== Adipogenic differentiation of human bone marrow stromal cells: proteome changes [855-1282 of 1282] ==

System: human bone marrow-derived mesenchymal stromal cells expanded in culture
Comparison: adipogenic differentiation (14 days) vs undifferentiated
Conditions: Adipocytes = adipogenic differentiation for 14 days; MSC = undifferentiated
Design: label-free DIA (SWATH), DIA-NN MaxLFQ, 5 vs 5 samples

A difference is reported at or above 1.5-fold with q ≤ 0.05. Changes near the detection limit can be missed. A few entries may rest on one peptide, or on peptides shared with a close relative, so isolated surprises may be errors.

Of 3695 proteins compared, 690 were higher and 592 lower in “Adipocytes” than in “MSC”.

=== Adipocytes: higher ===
ATP5PB  2.2×, 5/5 agree
TMED4  2.2×, 5/5 agree
ATP5F1C  2.2×, 5/5 agree
AIFM1  2.2×, 5/5 agree
BCL2L13  2.2×, 5/5 agree
TIMM50  2.2×, 4/5 agree
LAMA4  2.2×, 3/3 agree
SIGMAR1  2.2×, 5/5 agree
ALG5  2.2×, 5/5 agree
FAM8A1  2.2×, 5/5 agree
CLCC1  2.2×, 5/5 agree
MRPS2  2.2×, 5/5 agree
SGCE  2.2×, 5/5 agree
RPF2  2.2×, 4/5 agree
COX4I1  2.2×, 5/5 agree
MRPL23  2.2×, 5/5 agree
DHRS7B  2.2×, 5/5 agree
MRPS26  2.2×, 5/5 agree
LRPAP1  2.2×, 5/5 agree
FAF2  2.2×, 5/5 agree
KRTCAP2  2.2×, 5/5 agree
PLCD3  2.2×, 5/5 agree
EHD3  2.2×, 5/5 agree
NDUFA10  2.2×, 5/5 agree
ALCAM  2.2×, 4/5 agree
ENDOD1  2.2×, 4/5 agree
TUFM  2.2×, 5/5 agree
STIM1  2.2×, 5/5 agree
ALG2  2.2×, 5/5 agree
SGCB  2.2×, 5/5 agree
SLC25A3  2.2×, 5/5 agree
HMOX2  2.2×, 4/5 agree
RPL4  2.2×, 4/5 agree
MRPS23  2.2×, 5/5 agree
PBXIP1  2.2×, 5/5 agree
MRPL19  2.2×, 5/5 agree
BCAT2  2.2×, 5/5 agree
NME3  2.1×, 5/5 agree
MT-CO2  2.1×, 5/5 agree
TMX1  2.1×, 5/5 agree
IMMT  2.1×, 5/5 agree
STOML2  2.1×, 5/5 agree
LNPEP  2.1×, 5/5 agree
PLXND1  2.1×, 4/4 agree
MRPS28  2.1×, 4/5 agree
RRS1  2.1×, 5/5 agree
NSDHL  2.1×, 5/5 agree
ADPGK  2.1×, 5/5 agree
LRPPRC  2.1×, 5/5 agree
GCDH  2.1×, 5/5 agree
PTRH2  2.1×, 5/5 agree
SYNJ2BP  2.1×, 5/5 agree
NCLN  2.1×, 5/5 agree
MAIP1  2.1×, 5/5 agree
VDAC2  2.1×, 5/5 agree
DPM3  2.1×, 5/5 agree
STT3B  2.1×, 5/5 agree
SLIRP  2.1×, 5/5 agree
UQCRC1  2.1×, 5/5 agree
MRPS9  2.1×, 5/5 agree
ZFPL1  2.1×, 4/4 agree
ELMOD2  2.1×, 5/5 agree
MT-CO1  2.1×, 4/5 agree
DPY19L1  2.1×, 5/5 agree
MRPL46  2.1×, 5/5 agree
DNAJC3  2.1×, 5/5 agree
MAN2A1  2.1×, 4/5 agree
PON2  2.1×, 4/5 agree
ODR4  2.1×, 5/5 agree
GPAA1  2.1×, 4/5 agree
AUH  2.1×, 4/4 agree
CARD19  2.1×, 5/5 agree
ATP5PO  2.1×, 5/5 agree
SUCLG1  2.1×, 5/5 agree
SDHB  2.1×, 5/5 agree
TMEM35B  2.1×, 4/4 agree
ACAD9  2.1×, 5/5 agree
ATP2A2  2.1×, 5/5 agree
ERLIN1  2.1×, 5/5 agree
TMED2  2.1×, 4/5 agree
CAV2  2.1×, 4/5 agree
LMAN2  2.1×, 5/5 agree
FNDC3A  2.1×, 5/5 agree
DPM1  2.1×, 5/5 agree
TFAM  2×, 5/5 agree
LYRM4  2×, 5/5 agree
MRPL18  2×, 4/5 agree
ERGIC1  2×, 5/5 agree
ALG11  2×, 5/5 agree
MRPL47  2×, 4/5 agree
SFXN1  2×, 5/5 agree
EMC1  2×, 5/5 agree
GOLGA7  2×, 5/5 agree
DNASE1L1  2×, 5/5 agree
PIGU  2×, 5/5 agree
ACO1  2×, 5/5 agree
PDHB  2×, 5/5 agree
IDH2  2×, 5/5 agree
PDP1  2×, 5/5 agree
TOP1  2×, 5/5 agree
DERL1  2×, 5/5 agree
STBD1  2×, 5/5 agree
ENDOG  2×, 4/4 agree
PYCR2  2×, 5/5 agree
SQOR  2×, 5/5 agree
MRPL39  2×, 5/5 agree
OCIAD1  2×, 5/5 agree
ABCB7  2×, 4/4 agree
MRPL4  2×, 5/5 agree
CCDC90B  2×, 5/5 agree
MTX2  2×, 5/5 agree
AGPAT1  2×, 5/5 agree
EMC7  2×, 5/5 agree
SIDT2  2×, 5/5 agree
RAB10  2×, 5/5 agree
HIBCH  2×, 5/5 agree
DECR1  2×, 5/5 agree
EBP  2×, 5/5 agree
TAP1  2×, 5/5 agree
SLC35B2  2×, 5/5 agree
MRPL3  2×, 5/5 agree
NOP58  2×, 5/5 agree
TMED5  2×, 5/5 agree
CAV1  2×, 4/5 agree
COX5B  2×, 5/5 agree
GHITM  2×, 5/5 agree
STX8  2×, 5/5 agree
MMUT  2×, 5/5 agree
MRPL17  2×, 5/5 agree
ATP1A1  1.9×, 5/5 agree
CLPTM1L  1.9×, 5/5 agree
TM9SF3  1.9×, 5/5 agree
MRPL9  1.9×, 5/5 agree
PDHX  1.9×, 5/5 agree
ARL6IP5  1.9×, 5/5 agree
RPL13  1.9×, 4/5 agree
RAB13  1.9×, 5/5 agree
EBNA1BP2  1.9×, 5/5 agree
VAMP7  1.9×, 5/5 agree
ACAA1  1.9×, 4/5 agree
TRIP11  1.9×, 5/5 agree
PIGK  1.9×, 5/5 agree
EMC2  1.9×, 5/5 agree
ALG1  1.9×, 5/5 agree
DAP3  1.9×, 5/5 agree
SDHA  1.9×, 5/5 agree
CEPT1  1.9×, 4/4 agree
MRPL45  1.9×, 5/5 agree
DDOST  1.9×, 5/5 agree
PTPRA  1.9×, 5/5 agree
GLUD1  1.9×, 5/5 agree
MRPL24  1.9×, 5/5 agree
VMP1  1.9×, 5/5 agree
CISD2  1.9×, 5/5 agree
PDHA1  1.9×, 5/5 agree
MRPL37  1.9×, 5/5 agree
MPZL1  1.9×, 5/5 agree
ANPEP  1.9×, 5/5 agree
ZMPSTE24  1.9×, 5/5 agree
LNPK  1.9×, 5/5 agree
WLS  1.9×, 5/5 agree
PCYOX1  1.9×, 5/5 agree
ANO6  1.9×, 4/5 agree
RPL34  1.9×, 4/5 agree
TMX3  1.9×, 5/5 agree
APOOL  1.9×, 5/5 agree
RFT1  1.9×, 5/5 agree
ACADSB  1.9×, 5/5 agree
TFRC  1.9×, 4/5 agree
EPB41L1  1.9×, 5/5 agree
SSR4  1.9×, 5/5 agree
MFSD10  1.8×, 5/5 agree
MYO6  1.8×, 5/5 agree
AK3  1.8×, 5/5 agree
ALG12  1.8×, 5/5 agree
AK4  1.8×, 5/5 agree
HACD3  1.8×, 5/5 agree
SFXN3  1.8×, 5/5 agree
MRPL13  1.8×, 5/5 agree
CARS2  1.8×, 5/5 agree
VTI1B  1.8×, 5/5 agree
ITGB5  1.8×, 5/5 agree
MRPL44  1.8×, 5/5 agree
LBR  1.8×, 5/5 agree
SUCLA2  1.8×, 5/5 agree
DNAJB11  1.8×, 5/5 agree
RSL1D1  1.8×, 5/5 agree
SSR1  1.8×, 4/5 agree
TMEM258  1.8×, 5/5 agree
ATP5PD  1.8×, 5/5 agree
ATP5F1A  1.8×, 5/5 agree
TMED10  1.8×, 5/5 agree
NDUFV2  1.8×, 4/5 agree
IDH3A  1.8×, 5/5 agree
MOGS  1.8×, 5/5 agree
LMAN1  1.8×, 5/5 agree
PMPCA  1.8×, 4/5 agree
CAPN3  1.8×, 5/5 agree
RAB12  1.8×, 5/5 agree
CHP1  1.8×, 5/5 agree
EMC4  1.8×, 5/5 agree
SCPEP1  1.8×, 5/5 agree
RPN1  1.8×, 5/5 agree
SYPL1  1.8×, 5/5 agree
RPN2  1.8×, 5/5 agree
TK2  1.8×, 5/5 agree
ATP6AP2  1.8×, 5/5 agree
NDUFB8  1.8×, 5/5 agree
ECH1  1.7×, 5/5 agree
UFL1  1.7×, 5/5 agree
ABHD10  1.7×, 5/5 agree
GRPEL1  1.7×, 5/5 agree
OGDH  1.7×, 5/5 agree
DLD  1.7×, 5/5 agree
HSPE1  1.7×, 5/5 agree
CYP20A1  1.7×, 5/5 agree
IVD  1.7×, 5/5 agree
TMEM33  1.7×, 5/5 agree
VPS45  1.7×, 5/5 agree
RAB18  1.7×, 5/5 agree
TNS1  1.7×, 5/5 agree
TM9SF2  1.7×, 5/5 agree
CDIPT  1.7×, 5/5 agree
TMED7  1.7×, 5/5 agree
SEC61A1  1.7×, 5/5 agree
MIA3  1.7×, 5/5 agree
HSPD1  1.7×, 5/5 agree
ITPRIP  1.7×, 5/5 agree
SOD2  1.7×, 5/5 agree
RPS6  1.7×, 4/5 agree
CKAP4  1.7×, 5/5 agree
SRPRB  1.7×, 5/5 agree
UQCRFS1  1.7×, 5/5 agree
ALDH1L2  1.7×, 5/5 agree
GFM1  1.7×, 5/5 agree
SSR3  1.7×, 5/5 agree
TBL2  1.7×, 5/5 agree
ADAM10  1.7×, 5/5 agree
HSD17B10  1.6×, 5/5 agree
TSPO  1.6×, 5/5 agree
DAD1  1.6×, 5/5 agree
IER3IP1  1.6×, 5/5 agree
RAB21  1.6×, 5/5 agree
TMEM109  1.6×, 5/5 agree
IARS2  1.6×, 5/5 agree
SEC63  1.6×, 5/5 agree
TMED9  1.6×, 5/5 agree
CRTAP  1.6×, 5/5 agree
STT3A  1.6×, 5/5 agree
ECHS1  1.6×, 5/5 agree
TM9SF4  1.6×, 5/5 agree
CLPTM1  1.6×, 5/5 agree
RPL6  1.6×, 5/5 agree
PRDX3  1.6×, 5/5 agree
FKBP7  1.6×, 4/5 agree
CANX  1.6×, 5/5 agree
MDH2  1.6×, 5/5 agree
GSN  1.6×, 5/5 agree
RPS8  1.6×, 4/5 agree
TMEM43  1.6×, 5/5 agree
SEC11A  1.5×, 5/5 agree
MRPS17  1.5×, 5/5 agree
SLC25A4  1.5×, 5/5 agree

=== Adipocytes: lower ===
CDC42BPB  2×, 4/5 agree
HERC4  2×, 5/5 agree
NAP1L4  2×, 5/5 agree
ARSB  2×, 5/5 agree
CPSF6  2×, 5/5 agree
CCNYL1  2×, 5/5 agree
TSG101  2×, 5/5 agree
GGH  2×, 5/5 agree
NSUN2  2×, 4/4 agree
XRCC5  2×, 5/5 agree
SKIC8  2×, 5/5 agree
GFUS  2×, 4/5 agree
CTSZ  2×, 5/5 agree
STRAP  2×, 5/5 agree
SNX27  2×, 5/5 agree
SEC23IP  2×, 5/5 agree
GNS  2×, 5/5 agree
IDUA  2×, 5/5 agree
CHMP2A  2×, 5/5 agree
STIP1  2×, 5/5 agree
NUP54  2×, 5/5 agree
RAB3GAP2  2×, 5/5 agree
PAFAH1B2  2×, 4/5 agree
AGL  2×, 5/5 agree
ALDOC  2×, 5/5 agree
IDE  2×, 5/5 agree
PSMB6  2×, 5/5 agree
MVP  2×, 5/5 agree
SEMA3C  2×, 3/3 agree
ATG3  2×, 5/5 agree
SSB  2×, 5/5 agree
SEC16A  2×, 5/5 agree
PDLIM4  2×, 5/5 agree
STRN3  2×, 5/5 agree
CORO1C  2×, 5/5 agree
COPS4  2×, 5/5 agree
UBA1  2×, 5/5 agree
PCBP1  2×, 5/5 agree
PSMD4  2×, 5/5 agree
UCHL5  1.9×, 5/5 agree
HNRNPF  1.9×, 5/5 agree
KHDRBS1  1.9×, 5/5 agree
ACTR2  1.9×, 5/5 agree
HSP90AA1  1.9×, 5/5 agree
HEXA  1.9×, 5/5 agree
TAGLN  1.9×, 4/5 agree
GART  1.9×, 5/5 agree
LPP  1.9×, 4/5 agree
BUB3  1.9×, 5/5 agree
YWHAB  1.9×, 5/5 agree
LUZP1  1.9×, 5/5 agree
FSCN1  1.9×, 5/5 agree
PGAM1  1.9×, 4/5 agree
TGM2  1.9×, 5/5 agree
TOM1  1.9×, 5/5 agree
DCTN1  1.9×, 5/5 agree
NUMB  1.9×, 5/5 agree
CARM1  1.9×, 5/5 agree
BANF1  1.9×, 5/5 agree
PSMA1  1.9×, 5/5 agree
SNX9  1.9×, 5/5 agree
PFN2  1.9×, 5/5 agree
SF3A1  1.9×, 5/5 agree
SYNE1  1.9×, 5/5 agree
CD44  1.9×, 4/5 agree
KHSRP  1.9×, 5/5 agree
CAPZA2  1.9×, 5/5 agree
CLIC4  1.9×, 5/5 agree
WDR1  1.9×, 5/5 agree
XRN2  1.9×, 5/5 agree
XRCC6  1.9×, 5/5 agree
VASP  1.9×, 5/5 agree
PAFAH1B1  1.8×, 5/5 agree
TMPO  1.8×, 5/5 agree
SH3GL1  1.8×, 5/5 agree
BZW1  1.8×, 5/5 agree
PSMA3  1.8×, 5/5 agree
GBE1  1.8×, 5/5 agree
IARS1  1.8×, 5/5 agree
EIF4G1  1.8×, 5/5 agree
MAP1A  1.8×, 5/5 agree
AMPD2  1.8×, 5/5 agree
MSN  1.8×, 5/5 agree
FLNC  1.8×, 5/5 agree
CNDP2  1.8×, 4/5 agree
RAI14  1.8×, 5/5 agree
HARS1  1.8×, 5/5 agree
FLOT2  1.8×, 5/5 agree
PSMB2  1.8×, 5/5 agree
PSMB4  1.8×, 5/5 agree
DCTN4  1.8×, 5/5 agree
HNRNPUL1  1.8×, 5/5 agree
PCBP2  1.8×, 5/5 agree
TWF2  1.8×, 5/5 agree
TPM2  1.8×, 5/5 agree
EIF6  1.8×, 5/5 agree
NUCB2  1.8×, 5/5 agree
TXN  1.8×, 5/5 agree
EEF1D  1.8×, 5/5 agree
PRDX1  1.8×, 4/5 agree
COPS2  1.8×, 5/5 agree
PSMA4  1.8×, 5/5 agree
COPZ2  1.8×, 5/5 agree
UBE2V1  1.8×, 5/5 agree
GMDS  1.8×, 5/5 agree
PSMB1  1.7×, 5/5 agree
OTUB1  1.7×, 5/5 agree
NOTCH2  1.7×, 5/5 agree
AP3S1  1.7×, 5/5 agree
SNX6  1.7×, 5/5 agree
PSMD7  1.7×, 5/5 agree
CAPZA1  1.7×, 5/5 agree
PDCD6IP  1.7×, 5/5 agree
EIF4A1  1.7×, 4/5 agree
ARPC1B  1.7×, 5/5 agree
GAA  1.7×, 5/5 agree
PSMA2  1.7×, 4/5 agree
PUF60  1.7×, 5/5 agree
ELOB  1.7×, 5/5 agree
FKBP4  1.7×, 5/5 agree
SGSH  1.7×, 5/5 agree
VPS26A  1.7×, 5/5 agree
CAPZB  1.7×, 5/5 agree
YBX1  1.7×, 5/5 agree
NAP1L1  1.7×, 5/5 agree
HSP90AB1  1.7×, 5/5 agree
AHSA1  1.7×, 5/5 agree
ABCE1  1.7×, 5/5 agree
EEF1B2  1.7×, 4/5 agree
CLTA  1.7×, 5/5 agree
EIF2AK2  1.7×, 5/5 agree
ARPC2  1.7×, 5/5 agree
VPS29  1.7×, 5/5 agree
EPN1  1.7×, 5/5 agree
PTBP1  1.7×, 5/5 agree
PSMD1  1.7×, 5/5 agree
FUBP3  1.7×, 5/5 agree
ACTR3  1.7×, 5/5 agree
SNRPA1  1.7×, 5/5 agree
APPL1  1.7×, 5/5 agree
PYGM  1.7×, 5/5 agree
KPNB1  1.6×, 5/5 agree
IQGAP1  1.6×, 5/5 agree
PLAA  1.6×, 5/5 agree
PRPF31  1.6×, 5/5 agree
TRIM28  1.6×, 5/5 agree
PLOD2  1.6×, 5/5 agree
RALY  1.6×, 5/5 agree
PSMB5  1.6×, 5/5 agree
SLK  1.6×, 5/5 agree
HNRNPD  1.6×, 5/5 agree
TJP1  1.6×, 5/5 agree
CTSD  1.6×, 5/5 agree
FERMT2  1.6×, 5/5 agree
NRM  1.6×, 5/5 agree
U2AF2  1.6×, 5/5 agree
PSMA6  1.6×, 5/5 agree
SEC13  1.6×, 5/5 agree
PSMB7  1.6×, 5/5 agree
SLC16A3  1.5×, 5/5 agree
ARPC4  1.5×, 5/5 agree
PSMC1  1.5×, 5/5 agree
TARDBP  1.5×, 5/5 agree
CTBP1  1.5×, 5/5 agree
HNRNPK  1.5×, 5/5 agree